**Proteome of Escherichia coli clinical isolate MS14384 after 2 h in RPMI 1640 medium (rows 1–488 of 1952)**

The sepsis-associated E. coli isolate MS14384 was grown overnight in lysogeny broth. The cells were then moved into RPMI 1640 medium and shaken at 37 °C for 2 h. Bead-beaten whole-cell lysates were digested with trypsin and quantified by SWATH data-independent mass spectrometry, using a database built from this strain's own genome.

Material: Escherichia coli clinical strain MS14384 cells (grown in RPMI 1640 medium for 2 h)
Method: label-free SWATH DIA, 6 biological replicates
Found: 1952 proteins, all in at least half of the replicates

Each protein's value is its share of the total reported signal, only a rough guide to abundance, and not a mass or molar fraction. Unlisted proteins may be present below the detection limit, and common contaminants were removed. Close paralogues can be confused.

tufA (Elongation factor Tu 1): 3.3%; pflB (Formate acetyltransferase 1): 2.2%; groEL (Chaperonin GroEL): 2.1%; dps (DNA protection during starvation protein): 2.1%; gapA (Glyceraldehyde-3-phosphate dehydrogenase A): 1.5%; slp (Outer membrane protein Slp): 1.3%; dnaK (Chaperone protein DnaK): 1.2%; eno (Enolase): 1.2%; grcA (Autonomous glycyl radical cofactor): 1.2%; pgk (Phosphoglycerate kinase): 0.98%; gadB (Glutamate decarboxylase beta): 0.91%; hupA (DNA-binding protein HU-alpha): 0.9%; tnaA (Tryptophanase): 0.82%; gadA (Glutamate decarboxylase alpha): 0.77%; fusA (Elongation factor G): 0.77%; clpB (Chaperone protein ClpB): 0.75%.
adhE (Bifunctional aldehyde-alcohol dehydrogenase AdhE): 0.75%; aceE (Pyruvate dehydrogenase E1 component): 0.7%; glyA (Serine hydroxymethyltransferase): 0.69%; rplF (Large ribosomal subunit protein uL6): 0.66%; crr (PTS system glucose-specific EIIA component): 0.65%; grxB (Glutaredoxin 2): 0.62%; rplA (Large ribosomal subunit protein uL1): 0.6%; rplE (Large ribosomal subunit protein uL5): 0.6%; mdh (Malate dehydrogenase): 0.6%; lpdA (Dihydrolipoyl dehydrogenase): 0.59%; rplB (Large ribosomal subunit protein uL2): 0.59%; ompA (Outer membrane protein A): 0.59%; osmY (Osmotically-inducible protein Y): 0.56%; ycaC (Probable hydrolase YcaC): 0.56%; fbaB (Fructose-bisphosphate aldolase class 1): 0.52%; aceF (Dihydrolipoyllysine-residue acetyltransferase component of pyruvate dehydrogenase complex): 0.52%.
atpD (ATP synthase subunit beta): 0.52%; atpA (ATP synthase subunit alpha): 0.52%; deoD (Purine nucleoside phosphorylase DeoD-type): 0.51%; icd (Isocitrate dehydrogenase [NADP]): 0.5%; macB (Macrolide export ATP-binding/permease protein MacB): 0.49%; rplI (Large ribosomal subunit protein bL9): 0.48%; glpK (Glycerol kinase): 0.48%; tig (Trigger factor): 0.46%; aspA (Aspartate ammonia-lyase): 0.45%; groES (Co-chaperonin GroES): 0.44%; osmE (Osmotically-inducible putative lipoprotein OsmE): 0.43%; rpoB (DNA-directed RNA polymerase subunit beta): 0.43%; sucC (Succinate--CoA ligase [ADP-forming] subunit beta): 0.42%; tsf (Elongation factor Ts): 0.42%; rpoC (DNA-directed RNA polymerase subunit beta'): 0.42%; tpx (Thiol peroxidase): 0.42%.
rpsH (Small ribosomal subunit protein uS8): 0.42%; fabB (3-oxoacyl-[acyl-carrier-protein] synthase 1): 0.42%; rpsC (Small ribosomal subunit protein uS3): 0.4%; rpsA (Small ribosomal subunit protein bS1): 0.4%; rplO (Large ribosomal subunit protein uL15): 0.4%; katG (Catalase-peroxidase): 0.39%; rpsE (Small ribosomal subunit protein uS5): 0.39%; sodB (Superoxide dismutase [Fe]): 0.39%; acnA (Aconitate hydratase A): 0.38%; rpsD (Small ribosomal subunit protein uS4): 0.37%; purA (Adenylosuccinate synthetase): 0.37%; rplR (Large ribosomal subunit protein uL18): 0.37%; cysK (Cysteine synthase A): 0.37%; fabI (Enoyl-[acyl-carrier-protein] reductase [NADH] FabI): 0.37%; rpoA (DNA-directed RNA polymerase subunit alpha): 0.37%; rpsF (Small ribosomal subunit protein bS6): 0.37%.
kbp (Potassium binding protein Kbp): 0.36%; ahpC (Alkyl hydroperoxide reductase C): 0.36%; ptsH (Phosphocarrier protein HPr): 0.35%; wrbA (NAD(P)H dehydrogenase (quinone)): 0.35%; fbaA (Fructose-bisphosphate aldolase class 2): 0.35%; ygiW (Protein YgiW): 0.34%; prs (Ribose-phosphate pyrophosphokinase): 0.34%; rplX (Large ribosomal subunit protein uL24): 0.32%; deoB (Phosphopentomutase): 0.32%; oppA (Periplasmic oligopeptide-binding protein OppA): 0.31%; acnB (Aconitate hydratase B): 0.31%; hns (DNA-binding protein H-NS): 0.31%; rplK (Large ribosomal subunit protein uL11): 0.31%; sucB (Dihydrolipoyllysine-residue succinyltransferase component of 2-oxoglutarate dehydrogenase complex): 0.3%; poxB (Pyruvate dehydrogenase [ubiquinone]): 0.3%; asnA (Aspartate--ammonia ligase): 0.3%.
rpsJ (Small ribosomal subunit protein uS10): 0.3%; ptsI (Phosphoenolpyruvate-protein phosphotransferase): 0.3%; yjbJ (UPF0337 protein YjbJ): 0.3%; tpiA (Triosephosphate isomerase): 0.3%; adk (Adenylate kinase): 0.3%; gltA (Citrate synthase): 0.28%; pykA (Pyruvate kinase II): 0.28%; ridA (2-iminobutanoate/2-iminopropanoate deaminase): 0.28%; rpsG (Small ribosomal subunit protein uS7): 0.27%; talB (Transaldolase B): 0.27%; pta (Phosphate acetyltransferase): 0.27%; ampC (Beta-lactamase): 0.26%; bfr (Bacterioferritin): 0.26%; rplQ (Large ribosomal subunit protein bL17): 0.24%; pykF (Pyruvate kinase I): 0.24%; rplC (Large ribosomal subunit protein uL3): 0.24%.
ppsA (Phosphoenolpyruvate synthase): 0.24%; rpsB (Small ribosomal subunit protein uS2): 0.23%; rplJ (Large ribosomal subunit protein uL10): 0.23%; rplL (Large ribosomal subunit protein bL12): 0.23%; rpsP (Small ribosomal subunit protein bS16): 0.22%; talA (Transaldolase A): 0.22%; degP (Periplasmic serine endoprotease DegP): 0.22%; uspA (Universal stress protein A): 0.22%; gadC (Glutamate/gamma-aminobutyrate antiporter): 0.22%; arcA (Aerobic respiration control protein ArcA): 0.21%; rplV (Large ribosomal subunit protein uL22): 0.21%; rpsK (Small ribosomal subunit protein uS11): 0.21%; trxA (Thioredoxin 1): 0.21%; htpG (Chaperone protein HtpG): 0.21%; yqjD (Uncharacterized protein YqjD): 0.21%; rplD (Large ribosomal subunit protein uL4): 0.21%.
osmC (Peroxiredoxin OsmC): 0.2%; agp (Glucose-1-phosphatase): 0.2%; glnA (Glutamine synthetase): 0.19%; hupB (DNA-binding protein HU-beta): 0.19%; uxaC (Uronate isomerase): 0.19%; rplM (Large ribosomal subunit protein uL13): 0.19%; gpmA (2,3-bisphosphoglycerate-dependent phosphoglycerate mutase): 0.19%; ribE (6,7-dimethyl-8-ribityllumazine synthase): 0.19%; rpsS (Small ribosomal subunit protein uS19): 0.19%; luxS (S-ribosylhomocysteine lyase): 0.19%; iaaA (Isoaspartyl peptidase): 0.18%; rplN (Large ribosomal subunit protein uL14): 0.18%; rpsU (Small ribosomal subunit protein bS21): 0.18%; rplP (Large ribosomal subunit protein uL16): 0.18%; rho (Transcription termination factor Rho): 0.18%; ppa (Inorganic pyrophosphatase): 0.18%.
fkpA (FKBP-type peptidyl-prolyl cis-trans isomerase FkpA): 0.18%; ihfA (Integration host factor subunit alpha): 0.18%; glmS (Glutamine--fructose-6-phosphate aminotransferase [isomerizing]): 0.18%; dapD (2,3,4,5-tetrahydropyridine-2,6-dicarboxylate N-succinyltransferase): 0.18%; pnp (Polyribonucleotide nucleotidyltransferase): 0.18%; rbsB (Ribose import binding protein RbsB): 0.18%; glpQ (Glycerophosphodiester phosphodiesterase, periplasmic): 0.17%; hyaB (Hydrogenase-1 large chain): 0.17%; udp (Uridine phosphorylase): 0.17%; kdsA (2-dehydro-3-deoxyphosphooctonate aldolase): 0.17%; sucD (Succinate--CoA ligase [ADP-forming] subunit alpha): 0.17%; pckA (Phosphoenolpyruvate carboxykinase (ATP)): 0.17%; rpsR (Small ribosomal subunit protein bS18): 0.17%; rpmD (Large ribosomal subunit protein uL30): 0.17%; hldD (ADP-L-glycero-D-manno-heptose-6-epimerase): 0.17%; rplS (Large ribosomal subunit protein bL19): 0.16%.
hdeB (Acid stress chaperone HdeB): 0.16%; ackA (Acetate kinase): 0.16%; tktA (Transketolase 1): 0.16%; pgi (Glucose-6-phosphate isomerase): 0.16%; sdhA (Succinate dehydrogenase flavoprotein subunit): 0.16%; pepD (Cytosol non-specific dipeptidase): 0.16%; rpsT (Small ribosomal subunit protein bS20): 0.16%; sucA (2-oxoglutarate dehydrogenase E1 component): 0.16%; serC (Phosphoserine aminotransferase): 0.15%; serS (Serine--tRNA ligase): 0.15%; ftsZ (Cell division protein FtsZ): 0.15%; narG (Respiratory nitrate reductase 1 alpha chain): 0.15%; lysU (Lysine--tRNA ligase, heat inducible): 0.15%; aspC (Aspartate aminotransferase): 0.14%; uspF (Universal stress protein F): 0.14%; ydfZ (Putative selenoprotein YdfZ): 0.14%.
rpsI (Small ribosomal subunit protein uS9): 0.14%; guaB (Inosine-5'-monophosphate dehydrogenase): 0.14%; skp (Chaperone protein Skp): 0.14%; mglB (D-galactose/methyl-galactoside binding periplasmic protein MglB): 0.14%; rplY (Large ribosomal subunit protein bL25): 0.14%; manX (PTS system mannose-specific EIIAB component): 0.13%; rpmC (Large ribosomal subunit protein uL29): 0.13%; trpA (Tryptophan synthase alpha chain): 0.13%; hinT (Purine nucleoside phosphoramidase): 0.13%; dkgA (Methylglyoxal reductase DkgA): 0.13%; yggE (Uncharacterized protein YggE): 0.13%; alaS (Alanine--tRNA ligase): 0.13%; aldB (Aldehyde dehydrogenase B): 0.13%; maeB (NADP-dependent malic enzyme): 0.13%; hslU (ATP-dependent protease ATPase subunit HslU): 0.13%; purD (Phosphoribosylamine--glycine ligase): 0.13%.
upp (Uracil phosphoribosyltransferase): 0.13%; mdtE (Multidrug resistance protein MdtE): 0.13%; sspA (Stringent starvation protein A): 0.13%; ynhG (Probable L,D-transpeptidase YnhG): 0.13%; pyrB (Aspartate carbamoyltransferase catalytic subunit): 0.13%; purC (Phosphoribosylaminoimidazole-succinocarboxamide synthase): 0.12%; purH (Bifunctional purine biosynthesis protein PurH): 0.12%; rpmB (Large ribosomal subunit protein bL28): 0.12%; carB (Carbamoyl phosphate synthase large chain): 0.12%; hdeA (Acid stress chaperone HdeA): 0.12%; ppiB (Peptidyl-prolyl cis-trans isomerase B): 0.12%; grxC (Glutaredoxin 3): 0.12%; ydgA (Protein YdgA): 0.12%; gcvP (Glycine dehydrogenase (decarboxylating)): 0.12%; ilvC (Ketol-acid reductoisomerase (NADP(+))): 0.12%; sdhB (Succinate dehydrogenase iron-sulfur subunit): 0.12%.
katE (Catalase HPII): 0.12%; rpsM (Small ribosomal subunit protein uS13): 0.11%; rplU (Large ribosomal subunit protein bL21): 0.11%; pliG (Inhibitor of g-type lysozyme): 0.11%; kbl (2-amino-3-ketobutyrate coenzyme A ligase): 0.11%; asnB (Asparagine synthetase B [glutamine-hydrolyzing]): 0.11%; nuoG (NADH-quinone oxidoreductase subunit G): 0.11%; aspS (Aspartate--tRNA ligase): 0.11%; frr (Ribosome-recycling factor): 0.11%; gnd (6-phosphogluconate dehydrogenase, decarboxylating): 0.11%; fabG (3-oxoacyl-[acyl-carrier-protein] reductase FabG): 0.11%; prlC (Oligopeptidase A): 0.11%; uspE (Universal stress protein E): 0.11%; sodC (Superoxide dismutase [Cu-Zn]): 0.11%; pgm (Phosphoglucomutase): 0.11%; infB (Translation initiation factor IF-2): 0.1%.
asnS (Asparagine--tRNA ligase): 0.1%; gabD (Succinate-semialdehyde dehydrogenase [NADP(+)] GabD): 0.1%; purL (Phosphoribosylformylglycinamidine synthase): 0.1%; valS (Valine--tRNA ligase): 0.1%; putA (Bifunctional protein PutA): 0.1%; ompR (DNA-binding dual transcriptional regulator OmpR): 0.1%; nusA (Transcription termination/antitermination protein NusA): 0.1%; ivy (Inhibitor of vertebrate lysozyme): 0.1%; cydA (Cytochrome bd-I ubiquinol oxidase subunit 1): 0.099%; nusG (Transcription termination/antitermination protein NusG): 0.099%; artI (Putative ABC transporter arginine-binding protein 2): 0.099%; qorA (Quinone oxidoreductase 1): 0.098%; cspC (Cold shock-like protein CspC): 0.098%; frdA (Fumarate reductase flavoprotein subunit): 0.098%; yajQ (Nucleotide-binding protein YajQ): 0.098%; infC (Translation initiation factor IF-3): 0.098%.
tktB (Transketolase 2): 0.098%; lon (Lon protease): 0.098%; gltI (Glutamate/aspartate import solute-binding protein): 0.097%; crp (DNA-binding transcriptional dual regulator CRP): 0.097%; rpsL (Small ribosomal subunit protein uS12): 0.097%; fabD (Malonyl CoA-acyl carrier protein transacylase): 0.097%; ettA (Energy-dependent translational throttle protein EttA): 0.097%; clpP (ATP-dependent Clp protease proteolytic subunit): 0.096%; eda (KHG/KDPG aldolase): 0.096%; hdhA (7alpha-hydroxysteroid dehydrogenase): 0.095%; rpiA (Ribose-5-phosphate isomerase A): 0.095%; pepN (Aminopeptidase N): 0.094%; rpsO (Small ribosomal subunit protein uS15): 0.094%; glpD (Aerobic glycerol-3-phosphate dehydrogenase): 0.093%; narH (Respiratory nitrate reductase 1 beta chain): 0.093%; ileS (Isoleucine--tRNA ligase): 0.091%.
dapA (4-hydroxy-tetrahydrodipicolinate synthase): 0.091%; rpoZ (DNA-directed RNA polymerase subunit omega): 0.091%; elaB (Protein ElaB): 0.091%; metQ (D-methionine-binding lipoprotein MetQ): 0.09%; minD (Septum site-determining protein MinD): 0.09%; nuoC (NADH-quinone oxidoreductase subunit C/D): 0.09%; acuI (Probable acrylyl-CoA reductase AcuI): 0.089%; uspG (Universal stress protein UP12): 0.089%; speB (Agmatinase): 0.087%; pgl (6-phosphogluconolactonase): 0.087%; guaA (GMP synthase [glutamine-hydrolyzing]): 0.087%; pyrG (CTP synthase): 0.086%; yfbU (UPF0304 protein YfbU): 0.086%; hldE (Bifunctional protein HldE): 0.085%; lysS (Lysine--tRNA ligase): 0.085%; accA (Acetyl-coenzyme A carboxylase carboxyl transferase subunit alpha): 0.084%.
acrA (Multidrug efflux pump subunit AcrA): 0.083%; yeaD (Putative glucose-6-phosphate 1-epimerase): 0.082%; deoA (Thymidine phosphorylase): 0.082%; cspE (Cold shock-like protein CspE): 0.082%; pfkA (ATP-dependent 6-phosphofructokinase isozyme 1): 0.082%; add (Adenosine deaminase): 0.081%; leuS (Leucine--tRNA ligase): 0.081%; modA (Molybdate-binding protein ModA): 0.081%; proS (Proline--tRNA ligase): 0.081%; sthA (Soluble pyridine nucleotide transhydrogenase): 0.08%; hflC (Modulator of FtsH protease HflC): 0.08%; ybeD (UPF0250 protein YbeD): 0.079%; yahK (Aldehyde reductase YahK): 0.078%; glnH (Glutamine-binding periplasmic protein): 0.078%; asd (Aspartate-semialdehyde dehydrogenase): 0.078%; yghA (Uncharacterized oxidoreductase YghA): 0.078%.
rpe (Ribulose-phosphate 3-epimerase): 0.078%; ydgH (Protein YdgH): 0.078%; rpoD (RNA polymerase sigma factor RpoD): 0.077%; glsA1 (Glutaminase 1): 0.077%; accC (Biotin carboxylase): 0.077%; tolB (Tol-Pal system protein TolB): 0.077%; bamC (Outer membrane protein assembly factor BamC): 0.076%; ybaY (Uncharacterized lipoprotein YbaY): 0.076%; pheT (Phenylalanine--tRNA ligase beta subunit): 0.075%; purB (Adenylosuccinate lyase): 0.075%; gabT (4-aminobutyrate aminotransferase GabT): 0.075%; trxB (Thioredoxin reductase): 0.075%; frdB (Fumarate reductase iron-sulfur subunit): 0.074%; ilvD (Dihydroxy-acid dehydratase): 0.074%; ftsH (ATP-dependent zinc metalloprotease FtsH): 0.074%; ybjP (Uncharacterized lipoprotein YbjP): 0.073%.
gpmI (2,3-bisphosphoglycerate-independent phosphoglycerate mutase): 0.072%; recA (Protein RecA): 0.071%; glyS (Glycine--tRNA ligase beta subunit): 0.071%; bcp (Peroxiredoxin Bcp): 0.071%; ompW (Outer membrane protein W): 0.071%; grpE (Protein GrpE): 0.07%; pepA (Cytosol aminopeptidase): 0.07%; atpF (ATP synthase subunit b): 0.07%; curA (NADPH-dependent curcumin reductase): 0.069%; ybhB (UPF0098 protein YbhB): 0.069%; nuoF (NADH-quinone oxidoreductase subunit F): 0.069%; rpmG (Large ribosomal subunit protein bL33): 0.068%; gyrB (DNA gyrase subunit B): 0.068%; yegP (UPF0339 protein YegP): 0.068%; mreB (Cell shape-determining protein MreB): 0.068%; pfkB (ATP-dependent 6-phosphofructokinase isozyme 2): 0.068%.
slyB (Outer membrane lipoprotein SlyB): 0.067%; secA (Protein translocase subunit SecA): 0.067%; ppc (Phosphoenolpyruvate carboxylase): 0.067%; gyrA (DNA gyrase subunit A): 0.067%; glcB (Malate synthase G): 0.066%; metG (Methionine--tRNA ligase): 0.066%; acs (Acetyl-coenzyme A synthetase): 0.066%; mlaC (Intermembrane phospholipid transport system binding protein MlaC): 0.065%; yccU (Uncharacterized protein YccU): 0.065%; ygfZ (tRNA-modifying protein YgfZ): 0.064%; serA (D-3-phosphoglycerate dehydrogenase): 0.064%; yehZ (Glycine betaine-binding protein YehZ): 0.064%; gcvT (Aminomethyltransferase): 0.064%; dppA (Dipeptide-binding protein): 0.063%; purF (Amidophosphoribosyltransferase): 0.063%; sseA (3-mercaptopyruvate sulfurtransferase): 0.063%.
rne (Ribonuclease E): 0.063%; rraA (Regulator of ribonuclease activity A): 0.063%; galU (UTP--glucose-1-phosphate uridylyltransferase): 0.062%; dacC (D-alanyl-D-alanine carboxypeptidase DacC): 0.062%; rplT (Large ribosomal subunit protein bL20): 0.062%; hflK (Modulator of FtsH protease HflK): 0.062%; pstS (Phosphate-binding protein PstS): 0.061%; thrS (Threonine--tRNA ligase): 0.061%; aceA (Isocitrate lyase): 0.06%; pyrI (Aspartate carbamoyltransferase regulatory chain): 0.06%; panC (Pantothenate synthetase): 0.06%; deoC (Deoxyribose-phosphate aldolase): 0.06%; ansB (L-asparaginase 2): 0.059%; slyD (FKBP-type peptidyl-prolyl cis-trans isomerase SlyD): 0.059%; zwf (Glucose-6-phosphate 1-dehydrogenase): 0.059%; cysQ (3'(2'),5'-bisphosphate nucleotidase CysQ): 0.059%.
ydfG (NADP-dependent 3-hydroxy acid dehydrogenase YdfG): 0.058%; hemL (Glutamate-1-semialdehyde 2,1-aminomutase): 0.058%; rpmA (Large ribosomal subunit protein bL27): 0.058%; dksA (RNA polymerase-binding transcription factor DksA): 0.058%; tdcE (PFL-like enzyme TdcE): 0.057%; tyrS (Tyrosine--tRNA ligase): 0.057%; trpB (Tryptophan synthase beta chain): 0.057%; pepQ (Xaa-Pro dipeptidase): 0.056%; aidB (Putative acyl-CoA dehydrogenase AidB): 0.056%; hcp (Hydroxylamine reductase): 0.056%; purT (Formate-dependent phosphoribosylglycinamide formyltransferase): 0.056%; acpP (Acyl carrier protein): 0.056%; ydeN (Uncharacterized sulfatase YdeN): 0.056%; P32132 (ribosome-dependent GTPase TypA): 0.056%; ybiB (Uncharacterized protein YbiB): 0.055%; tolC (Outer membrane protein TolC): 0.055%.
dsbA (Thiol:disulfide interchange protein DsbA): 0.055%; adhP (Alcohol dehydrogenase, propanol-preferring): 0.054%; rnr (Ribonuclease R): 0.054%; gor (Glutathione reductase): 0.054%; gldA (Glycerol dehydrogenase): 0.054%; accD (Acetyl-coenzyme A carboxylase carboxyl transferase subunit beta): 0.053%; rpsN (Small ribosomal subunit protein uS14): 0.053%; ydhF (Oxidoreductase YdhF): 0.052%; dmsA (Dimethyl sulfoxide reductase DmsA): 0.052%; ppiD (Periplasmic chaperone PpiD): 0.051%; glf (UDP-galactopyranose mutase): 0.051%; surA (Chaperone SurA): 0.051%; infA (Translation initiation factor IF-1): 0.051%; uxuA (Mannonate dehydratase): 0.051%; tcyJ (L-cystine-binding protein TcyJ): 0.051%; potD (Spermidine/putrescine-binding periplasmic protein): 0.05%.
ahr (Aldehyde reductase Ahr): 0.05%; yeaG (Serine/threonine kinase YeaG): 0.05%; ybiS (Probable L,D-transpeptidase YbiS): 0.05%; dacA (D-alanyl-D-alanine carboxypeptidase DacA): 0.05%; carA (Carbamoyl phosphate synthase small chain): 0.049%; ompC (Outer membrane porin C): 0.049%; pheS (Phenylalanine--tRNA ligase alpha subunit): 0.049%; fabF (3-oxoacyl-[acyl-carrier-protein] synthase 2): 0.049%; degQ (Periplasmic pH-dependent serine endoprotease DegQ): 0.049%; nrdA (Ribonucleoside-diphosphate reductase 1 subunit alpha): 0.048%; yccJ (Uncharacterized protein YccJ): 0.048%; atpG (ATP synthase gamma chain): 0.048%; narL (Nitrate/nitrite response regulator protein NarL): 0.048%; yciO (Uncharacterized protein YciO): 0.048%; yfcZ (UPF0381 protein YfcZ): 0.048%; ispG (4-hydroxy-3-methylbut-2-en-1-yl diphosphate synthase (flavodoxin)): 0.048%.
clpX (ATP-dependent Clp protease ATP-binding subunit ClpX): 0.048%; hchA (Protein/nucleic acid deglycase 1): 0.047%; pmbA (Metalloprotease PmbA): 0.047%; polA (DNA polymerase I): 0.047%; preT (NAD-dependent dihydropyrimidine dehydrogenase subunit PreT): 0.047%; ppnN (Pyrimidine/purine nucleotide 5'-monophosphate nucleosidase): 0.047%; copA (Copper-exporting P-type ATPase): 0.047%; bamA (Outer membrane protein assembly factor BamA): 0.047%; ygiN (Probable quinol monooxygenase YgiN): 0.047%; tmaR (Pole-localizer protein TmaR): 0.046%; mdtF (Multidrug resistance protein MdtF): 0.046%; ffh (Signal recognition particle protein): 0.046%; metK (S-adenosylmethionine synthase): 0.046%; fliC (Flagellin): 0.046%; stpA (DNA-binding protein StpA): 0.046%; sodA (Superoxide dismutase [Mn]): 0.045%.
yjcS (Linear primary-alkylsulfatase): 0.045%; galF (UTP--glucose-1-phosphate uridylyltransferase): 0.045%; pdxI (Pyridoxine 4-dehydrogenase): 0.045%; yaeH (UPF0325 protein YaeH): 0.045%; hemX (Protein HemX): 0.045%; mpl (UDP-N-acetylmuramate--L-alanyl-gamma-D-glutamyl-meso-2,6-diaminoheptandioate ligase): 0.044%; preA (NAD-dependent dihydropyrimidine dehydrogenase subunit PreA): 0.044%; pepB (Peptidase B): 0.044%; glnS (Glutamine--tRNA ligase): 0.043%; grxD (Glutaredoxin 4): 0.043%; pyrC (Dihydroorotase): 0.043%; glpA (Anaerobic glycerol-3-phosphate dehydrogenase subunit A): 0.043%; yceH (UPF0502 protein YceH): 0.043%; gltX (Glutamate--tRNA ligase): 0.042%; yhbO (Protein/nucleic acid deglycase 2): 0.042%; speA (Biosynthetic arginine decarboxylase): 0.042%.
gmhA (Phosphoheptose isomerase): 0.042%; gcvH (Glycine cleavage system H protein): 0.041%; clpA (ATP-dependent Clp protease ATP-binding subunit ClpA): 0.041%; nirB (Nitrite reductase (NADH) large subunit): 0.041%; fbp (Fructose-1,6-bisphosphatase class 1): 0.04%; yajC (Sec translocon accessory complex subunit YajC): 0.04%; glxK (Glycerate 3-kinase): 0.04%; yqhD (NADPH-dependent aldehyde reductase YqhD): 0.04%; spy (Periplasmic chaperone Spy): 0.04%; pyrH (Uridylate kinase): 0.04%; atpC (ATP synthase epsilon chain): 0.04%; ybeL (Uncharacterized protein YbeL): 0.04%; dcrB (Inner membrane lipoprotein DcrB): 0.04%; mdoG (Glucans biosynthesis protein G): 0.04%; ybeZ (PhoH-like protein): 0.04%; menB (1,4-dihydroxy-2-naphthoyl-CoA synthase): 0.04%.
bamB (Outer membrane protein assembly factor BamB): 0.039%; thrA (Bifunctional aspartokinase/homoserine dehydrogenase 1): 0.039%; tdcF (Putative reactive intermediate deaminase TdcF): 0.039%; ldhA (D-lactate dehydrogenase): 0.039%; ychF (Ribosome-binding ATPase YchF): 0.038%; def (Peptide deformylase): 0.038%; treA (Periplasmic trehalase): 0.038%; tldD (Metalloprotease TldD): 0.037%; fabH (Beta-ketoacyl-[acyl-carrier-protein] synthase III): 0.037%; topA (DNA topoisomerase 1): 0.037%; iscS (Cysteine desulfurase IscS): 0.037%; nagB (Glucosamine-6-phosphate deaminase): 0.037%; phoP (Transcriptional regulatory protein PhoP): 0.037%; cbpA (Curved DNA-binding protein): 0.037%; fumA (Fumarate hydratase class I, aerobic): 0.037%; ydbK (Probable pyruvate-flavodoxin oxidoreductase): 0.036%.
nadE (NH(3)-dependent NAD(+) synthetase): 0.036%; proC (Pyrroline-5-carboxylate reductase): 0.036%; hisS (Histidine--tRNA ligase): 0.036%; glgA (Glycogen synthase): 0.036%; nrdB (Ribonucleoside-diphosphate reductase 1 subunit beta): 0.036%; lrp (Leucine-responsive regulatory protein): 0.036%; hyaA (Hydrogenase-1 small chain): 0.036%; mtlA (PTS system mannitol-specific EIICBA component): 0.035%; iadA (Isoaspartyl dipeptidase): 0.035%; galE (UDP-glucose 4-epimerase): 0.035%; fklB (FKBP-type 22 kDa peptidyl-prolyl cis-trans isomerase): 0.035%; atpH (ATP synthase subunit delta): 0.035%; argS (Arginine--tRNA ligase): 0.035%; tdh (L-threonine 3-dehydrogenase): 0.035%; gltB (Glutamate synthase [NADPH] large chain): 0.035%; glmU (Bifunctional protein GlmU): 0.035%.
yajO (1-deoxyxylulose-5-phosphate synthase YajO): 0.035%; yniA (Probable ketoamine kinase YniA): 0.035%; pepP (Xaa-Pro aminopeptidase): 0.035%; guaC (GMP reductase): 0.035%; srmB (ATP-dependent RNA helicase SrmB): 0.034%; yeeZ (Protein YeeZ): 0.034%; ygdI (Uncharacterized lipoprotein YgdI): 0.034%; gfcE (Putative polysaccharide export protein GfcE): 0.034%; manA (Mannose-6-phosphate isomerase): 0.034%; ndk (Nucleoside diphosphate kinase): 0.034%; ghrB (Glyoxylate/hydroxypyruvate reductase B): 0.034%; cpdB (2',3'-cyclic-nucleotide 2'-phosphodiesterase/3'-nucleotidase): 0.034%; mfd (Transcription-repair-coupling factor): 0.034%; ushA (Protein UshA): 0.034%; hcr (NADH oxidoreductase HCR): 0.034%; tsx (Nucleoside-specific channel-forming protein Tsx): 0.034%.
nuoB (NADH-quinone oxidoreductase subunit B): 0.033%; panB (3-methyl-2-oxobutanoate hydroxymethyltransferase): 0.033%; zapB (Cell division protein ZapB): 0.033%; yjdN (Protein YjdN): 0.033%; proA (Gamma-glutamyl phosphate reductase): 0.033%; hpf (Ribosome hibernation promoting factor): 0.033%; yjbR (Uncharacterized protein YjbR): 0.032%; raiA (Ribosome-associated inhibitor A): 0.032%.

Elongation factor Tu, pyruvate formate-lyase, GroEL and the DNA-protecting ferritin Dps lead the list, followed by glycolytic enzymes, chaperones and ribosomal proteins. The acid-resistance glutamate decarboxylases GadA and GadB and tryptophanase are also prominent, which is common in E. coli cells coming from stationary phase.